Title: Lysosome immunoprecipitation proteome from parental human 293T cells (rows 1–184 of 369)

Lysosomes were captured intact by anti-HA immunoprecipitation from cells expressing the lysosomal membrane protein TMEM192 tagged with three HA epitopes. Cells expressing a FLAG-tagged TMEM192 went through the same procedure to reveal proteins that bind the beads non-specifically. These are the unedited parental cells of a study on TECPR2, whose loss causes hereditary sensory and autonomic neuropathy 9.

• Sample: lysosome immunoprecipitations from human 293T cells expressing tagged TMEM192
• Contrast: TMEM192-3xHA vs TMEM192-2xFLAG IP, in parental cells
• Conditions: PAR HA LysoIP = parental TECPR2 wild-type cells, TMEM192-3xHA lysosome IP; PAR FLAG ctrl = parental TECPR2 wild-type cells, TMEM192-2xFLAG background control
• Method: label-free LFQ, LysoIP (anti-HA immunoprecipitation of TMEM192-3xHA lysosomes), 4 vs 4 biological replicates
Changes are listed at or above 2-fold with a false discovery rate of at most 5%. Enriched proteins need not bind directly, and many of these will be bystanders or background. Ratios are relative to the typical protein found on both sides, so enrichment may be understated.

Of 1642 proteins tested, 369 were enriched.

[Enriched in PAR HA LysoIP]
• MAN2B1 (Lysosomal alpha-mannosidase) [O00754]; 10000-fold
• HEXA (Beta-hexosaminidase subunit alpha) [P06865]; 6900-fold
• GAA (Lysosomal alpha-glucosidase) [P10253]; 5300-fold
• GLA (Alpha-galactosidase A) [P06280]; 4200-fold
• PRCP (Lysosomal Pro-X carboxypeptidase) [P42785]; 4100-fold
• PPT1 (Palmitoyl-protein thioesterase 1) [P50897]; 3500-fold
• HEXB (Beta-hexosaminidase subunit beta) [P07686]; 2500-fold
• GNS (N-acetylglucosamine-6-sulfatase) [P15586]; 2100-fold
• GBA1 (Lysosomal acid glucosylceramidase) [P04062]; 1500-fold
• TMEM192 (Transmembrane protein 192) [Q8IY95]; 1500-fold
• CPVL (Probable serine carboxypeptidase CPVL) [Q9H3G5]; 1500-fold
• GGH (Gamma-glutamyl hydrolase) [Q92820]; 1300-fold
• GLB1 (Beta-galactosidase) [P16278]; 840-fold
• LAMTOR3 (Ragulator complex protein LAMTOR3) [Q9UHA4]; 780-fold
• GUSB (Beta-glucuronidase) [P08236]; 770-fold
• DNASE2 (Deoxyribonuclease-2-alpha) [O00115]; 730-fold
• CTSA (Lysosomal protective protein) [P10619]; 710-fold
• CTSC (Dipeptidyl peptidase 1) [P53634]; 580-fold
• FUCA2 (Plasma alpha-L-fucosidase) [Q9BTY2]; 490-fold
• PSAP (Prosaposin) [P07602]; 460-fold
• NPC2 (NPC intracellular cholesterol transporter 2) [P61916]; 380-fold
• PLD3 (5'-3' exonuclease PLD3) [Q8IV08]; 350-fold
• SCARB2 (Lysosome membrane protein 2) [Q14108]; 310-fold
• ASAH1 (Acid ceramidase) [Q13510]; 250-fold
• CTSD (Cathepsin D) [P07339]; 210-fold
• NPC1 (NPC intracellular cholesterol transporter 1) [O15118]; 190-fold
• FUCA1 (Tissue alpha-L-fucosidase) [P04066]; 190-fold
• NAGLU (Alpha-N-acetylglucosaminidase) [P54802]; 180-fold
• LAMP2 (Lysosome-associated membrane glycoprotein 2) [P13473]; 160-fold
• MYO6 (Unconventional myosin-VI) [A0A0A0MRM8]; 160-fold
• ATP6V1B2 (V-type proton ATPase subunit B, brain isoform) [P21281]; 150-fold
• ATP6V1E1 (V-type proton ATPase subunit E 1) [P36543]; 150-fold
• CD63 (CD63 antigen) [P08962]; 140-fold
• TSPAN6 (Tetraspanin-6) [O43657]; 130-fold
• ATP6V1A (V-type proton ATPase catalytic subunit A) [P38606]; 120-fold
• ATP6V1C1 (V-type proton ATPase subunit C 1) [P21283]; 120-fold
• ATP6V1H (V-type proton ATPase subunit H) [Q9UI12]; 120-fold
• BLMH (Bleomycin hydrolase) [Q13867]; 87-fold
• FLOT1 (Flotillin-1) [O75955]; 64-fold
• LGALS3BP (Galectin-3-binding protein) [Q08380]; 53-fold
• LAMP1 (Lysosome-associated membrane glycoprotein 1) [P11279]; 43-fold
• ARL8B (ADP-ribosylation factor-like protein 8B) [Q9NVJ2]; 43-fold
• GOLGA5 (Golgin subfamily A member 5) [Q8TBA6]; 38-fold
• GDI2 (Rab GDP dissociation inhibitor beta) [P50395]; 33-fold
• BLOC1S1 (Biogenesis of lysosome-related organelles complex 1 subunit 1) [P78537]; 26-fold
• CC2D1A (Coiled-coil and C2 domain-containing protein 1A) [Q6P1N0]; 25-fold
• ARL8A (ADP-ribosylation factor-like protein 8A) [Q96BM9]; 20-fold
• NUCB1 (Nucleobindin-1) [Q02818]; 20-fold
• NCSTN (Nicastrin) [Q92542]; 20-fold
• FLOT2 (Flotillin-2) [Q14254]; 20-fold
• MON1B (Vacuolar fusion protein MON1 homolog B) [Q7L1V2]; 19-fold
• APP (Amyloid-beta precursor protein) [P05067]; 19-fold
• GALNT7 (N-acetylgalactosaminyltransferase 7) [Q86SF2]; 19-fold
• NAPG (Gamma-soluble NSF attachment protein) [Q99747]; 18-fold
• RRAGA/RRAGB (Ras-related GTP-binding protein A) [Q7L523]; 17-fold
• QSOX2 (Sulfhydryl oxidase 2) [Q6ZRP7]; 17-fold
• HPRT1 (Hypoxanthine-guanine phosphoribosyltransferase) [P00492]; 15-fold
• RMC1 (Regulator of MON1-CCZ1 complex) [Q96DM3]; 15-fold
• GAPDH (Glyceraldehyde-3-phosphate dehydrogenase) [P04406]; 14-fold
• SMPDL3B (Acid sphingomyelinase-like phosphodiesterase 3b) [Q92485]; 14-fold
• HS2ST1 (Heparan sulfate 2-O-sulfotransferase 1) [Q7LGA3]; 13-fold
• VPS45 (Vacuolar protein sorting-associated protein 45) [Q9NRW7]; 13-fold
• MAN2A1 (Alpha-mannosidase 2) [Q16706]; 13-fold
• MAN1A1 (Mannosyl-oligosaccharide 1,2-alpha-mannosidase IA) [P33908]; 12-fold
• ZFPL1 (Zinc finger protein-like 1) [O95159]; 12-fold
• IGF2R (Cation-independent mannose-6-phosphate receptor) [P11717]; 12-fold
• B3GAT3 (Galactosylgalactosylxylosylprotein 3-beta-glucuronosyltransferase 3) [O94766]; 12-fold
• CCZ1/CCZ1B (Vacuolar fusion protein CCZ1 homolog) [P86791]; 11-fold
• NAPA (Alpha-soluble NSF attachment protein) [P54920]; 11-fold
• TM9SF4 (Transmembrane 9 superfamily member 4) [Q92544]; 11-fold
• KIAA2013 (Uncharacterized protein KIAA2013) [Q8IYS2]; 11-fold
• IMPDH2 (Inosine-5'-monophosphate dehydrogenase 2) [P12268]; 11-fold
• GOSR1 (Golgi SNAP receptor complex member 1) [O95249]; 10-fold
• MFGE8 (Lactadherin) [Q08431]; 9.8-fold
• TMED4 (Transmembrane emp24 domain-containing protein 4) [Q7Z7H5]; 9.6-fold
• GORASP2 (Golgi reassembly-stacking protein 2) [Q9H8Y8]; 9.2-fold
• GOLGA2 (Golgin subfamily A member 2) [Q08379]; 9.1-fold
• GALNT2 (Polypeptide N-acetylgalactosaminyltransferase 2) [Q10471]; 9.1-fold
• ATP6V0D1 (V-type proton ATPase subunit d 1) [P61421]; 9.1-fold
• TMF1 (TATA element modulatory factor) [P82094]; 8.9-fold
• ZDHHC13 (Palmitoyltransferase ZDHHC13) [Q8IUH4]; 8.8-fold
• SDF4 (45 kDa calcium-binding protein) [Q9BRK5]; 8.7-fold
• VAMP7 (Vesicle-associated membrane protein 7) [P51809]; 8.6-fold
• GOLM1 (Golgi membrane protein 1) [Q8NBJ4]; 8.4-fold
• UXS1 (UDP-glucuronic acid decarboxylase 1) [Q8NBZ7]; 7.9-fold
• FAM3C (Protein FAM3C) [Q92520]; 7.8-fold
• CHMP4B (Charged multivesicular body protein 4b) [Q9H444]; 7.8-fold
• PI4K2A (Phosphatidylinositol 4-kinase type 2-alpha) [Q9BTU6]; 7.8-fold
• APLP2 (Amyloid beta precursor like protein 2) [Q06481]; 7.7-fold
• CUX1 (Protein CASP) [Q13948]; 7.5-fold
• STX8 (Syntaxin-8) [Q9UNK0]; 7.5-fold
• SLC35E1 (Solute carrier family 35 member E1) [Q96K37]; 7.3-fold

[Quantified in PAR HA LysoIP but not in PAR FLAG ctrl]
• BORCS6 (BLOC-1-related complex subunit 6) [Q96GS4]; 4/4 replicates
• SCPEP1 (Retinoid-inducible serine carboxypeptidase) [Q9HB40]; 4/4 replicates
• PLBD2 (Putative phospholipase B-like 2) [Q8NHP8]; 4/4 replicates
• CTSZ (Cathepsin Z) [Q9UBR2]; 4/4 replicates
• LIPA (Lysosomal acid lipase/cholesteryl ester hydrolase) [P38571]; 4/4 replicates
• GM2A (Ganglioside GM2 activator) [P17900]; 4/4 replicates
• AGA (N(4)-(beta-N-acetylglucosaminyl)-L-asparaginase) [P20933]; 4/4 replicates
• ARSA (Arylsulfatase A) [P15289]; 4/4 replicates
• PPT2 (Lysosomal thioesterase PPT2) [Q9UMR5]; 4/4 replicates
• NEU1 (Sialidase-1) [Q99519]; 4/4 replicates
• ATP6V1G1 (V-type proton ATPase subunit G 1) [O75348]; 4/4 replicates
• GALNS (N-acetylgalactosamine-6-sulfatase) [P34059]; 4/4 replicates
• ARSB (Arylsulfatase B) [P15848]; 4/4 replicates
• ENPP4 (Bis(5'-adenosyl)-triphosphatase ENPP4) [Q9Y6X5]; 4/4 replicates
• ACP2 (Lysosomal acid phosphatase) [P11117]; 4/4 replicates
• NAGA (Alpha-N-acetylgalactosaminidase) [P17050]; 4/4 replicates
• LAMTOR2 (Ragulator complex protein LAMTOR2) [Q9Y2Q5]; 4/4 replicates
• TMEM106B (Transmembrane protein 106B) [Q9NUM4]; 4/4 replicates
• HOMER1 (Homer protein homolog 1) [Q86YM7]; 4/4 replicates
• CREG1 (Protein CREG1) [O75629]; 4/4 replicates
• RNASET2 (Ribonuclease T2) [O00584]; 4/4 replicates
• MANBA (Beta-mannosidase) [O00462]; 4/4 replicates
• SIAE (Sialate O-acetylesterase) [Q9HAT2]; 4/4 replicates
• SLC35F6 (Solute carrier family 35 member F6) [Q8N357]; 4/4 replicates
• PLA2G15 (Lysosomal phospholipase A and acyltransferase) [Q8NCC3]; 4/4 replicates
• SLC17A5 (Sialin) [Q9NRA2]; 4/4 replicates
• TFG (Protein TFG) [Q92734]; 4/4 replicates
• SMPD1 (Sphingomyelin phosphodiesterase) [P17405]; 4/4 replicates
• CTBS (Di-N-acetylchitobiase) [Q01459]; 4/4 replicates
• CTSH (Pro-cathepsin H) [P09668]; 4/4 replicates
• MAN2B2 (Epididymis-specific alpha-mannosidase) [Q9Y2E5]; 4/4 replicates
• BORCS5 (BLOC-1-related complex subunit 5) [Q969J3]; 4/4 replicates
• TTYH3 (Protein tweety homolog 3) [Q9C0H2]; 4/4 replicates
• RNF167 (E3 ubiquitin-protein ligase RNF167) [Q9H6Y7]; 4/4 replicates
• EPDR1 (Mammalian ependymin-related protein 1) [Q9UM22]; 4/4 replicates
• STARD3NL (STARD3 N-terminal-like protein) [O95772]; 4/4 replicates
• CLCN7 (H(+)/Cl(-) exchange transporter 7) [P51798]; 4/4 replicates
• PIP4P1 (Type 1 phosphatidylinositol 4,5-bisphosphate 4-phosphatase) [Q86T03]; 4/4 replicates
• SCARB1 (Scavenger receptor class B member 1) [Q8WTV0]; 4/4 replicates
• NAAA (N-acylethanolamine-hydrolyzing acid amidase) [Q02083]; 4/4 replicates
• SPNS1 (Protein spinster homolog 1) [Q9H2V7]; 4/4 replicates
• SERPINB6 (Serpin B6) [P35237]; 4/4 replicates
• CTSL (Procathepsin L) [P07711]; 4/4 replicates
• TOM1 (Target of Myb1 membrane trafficking protein) [O60784]; 4/4 replicates
• ABCB6 (ATP-binding cassette sub-family B member 6) [Q9NP58]; 4/4 replicates
• NHLRC3 (NHL repeat-containing protein 3) [Q5JS37]; 4/4 replicates
• STARD3 (StAR-related lipid transfer protein 3) [Q14849]; 4/4 replicates
• LMBRD1 (Lysosomal cobalamin transport escort protein LMBD1) [Q9NUN5]; 4/4 replicates
• SLIT2 (Slit homolog 2 protein) [O94813]; 4/4 replicates
• RPTOR (Regulatory-associated protein of mTOR) [Q8N122]; 4/4 replicates
• LAMTOR5 (Ragulator complex protein LAMTOR5) [O43504]; 4/4 replicates
• PTTG1IP (Pituitary tumor-transforming gene 1 protein-interacting protein) [P53801]; 4/4 replicates
• TOLLIP (Toll-interacting protein) [Q9H0E2]; 4/4 replicates
• SERINC1 (Serine incorporator 1) [Q9NRX5]; 4/4 replicates
• ATP2C1 (Calcium-transporting ATPase type 2C member 1) [P98194]; 4/4 replicates
• SLC38A9 (Neutral amino acid transporter 9) [Q8NBW4]; 4/4 replicates
• GOLM2 (Protein GOLM2) [Q6P4E1]; 4/4 replicates
• KXD1 (KxDL motif-containing protein 1) [Q9BQD3]; 4/4 replicates
• SNAPIN (SNARE-associated protein Snapin) [O95295]; 4/4 replicates
• ATRN (Attractin) [O75882]; 4/4 replicates
• APEH (Acylamino-acid-releasing enzyme) [P13798]; 4/4 replicates
• RNF13 (E3 ubiquitin-protein ligase RNF13) [O43567]; 4/4 replicates
• MAN1A2 (Mannosyl-oligosaccharide 1,2-alpha-mannosidase IB) [O60476]; 4/4 replicates
• YIPF3 (Protein YIPF3) [Q9GZM5]; 4/4 replicates
• MFSD8 (Major facilitator superfamily domain-containing protein 8) [Q8NHS3]; 4/4 replicates
• NUTF2 (Nuclear transport factor 2) [P61970]; 4/4 replicates
• ITM2C (Integral membrane protein 2C) [Q9NQX7]; 4/4 replicates
• CD151 (CD151 antigen) [P48509]; 4/4 replicates
• GABARAPL2 (Gamma-aminobutyric acid receptor-associated protein-like 2) [P60520]; 4/4 replicates
• GALNT3 (Polypeptide N-acetylgalactosaminyltransferase 3) [Q14435]; 4/4 replicates
• ATP13A2 (Polyamine-transporting ATPase 13A2) [Q9NQ11]; 4/4 replicates
• IDS (Iduronate 2-sulfatase) [P22304]; 4/4 replicates
• SPINT2 (Kunitz-type protease inhibitor 2) [O43291]; 4/4 replicates
• SLC44A1 (Choline transporter-like protein 1) [Q8WWI5]; 4/4 replicates
• MAP1LC3B/MAP1LC3B2/MAP1LC3A (Microtubule-associated protein 1 light chain 3 beta) [Q9GZQ8]; 4/4 replicates
• BORCS7 (BLOC-1-related complex subunit 7) [Q96B45]; 4/4 replicates
• GALC (Galactocerebrosidase) [P54803]; 4/4 replicates
• NDFIP1 (NEDD4 family-interacting protein 1) [Q9BT67]; 4/4 replicates
• NPEPPS (Puromycin-sensitive aminopeptidase) [P55786]; 4/4 replicates
• TM7SF3 (Transmembrane 7 superfamily member 3) [Q9NS93]; 4/4 replicates
• SLC30A5 (Proton-coupled zinc antiporter SLC30A5) [Q8TAD4]; 4/4 replicates
• RABAC1 (Prenylated Rab acceptor protein 1) [Q9UI14]; 4/4 replicates
• FUT8 (Alpha-(1,6)-fucosyltransferase) [Q9BYC5]; 4/4 replicates
• ITM2B (Integral membrane protein 2B) [Q9Y287]; 4/4 replicates
• ARSK (Arylsulfatase K) [Q6UWY0]; 4/4 replicates
• GLMP (Glycosylated lysosomal membrane protein) [Q8WWB7]; 4/4 replicates
• PEX11B (Peroxisomal membrane protein 11B) [O96011]; 4/4 replicates
• MGAT1 (Alpha-1,3-mannosyl-glycoprotein 2-beta-N-acetylglucosaminyltransferase) [P26572]; 4/4 replicates
• CHST14 (Carbohydrate sulfotransferase 14) [Q8NCH0]; 4/4 replicates
• PSMB6 (Proteasome subunit beta type-6) [P28072]; 4/4 replicates
• P2RX4 (P2X purinoceptor 4) [Q99571]; 4/4 replicates
• B3GALT6 (Beta-1,3-galactosyltransferase 6) [Q96L58]; 4/4 replicates

Lysosomal hydrolases such as MAN2B1, HEXA, HEXB, GAA, GLA and cathepsins dominate, together with membrane proteins LAMP2, SCARB2 and NPC1. Ragulator (LAMTOR3) and Rag GTPase (RRAGA/RRAGB) subunits reflect the nutrient-sensing complex on the lysosome surface. Some Golgi proteins co-enrich to a lesser degree, as expected for a membrane capture.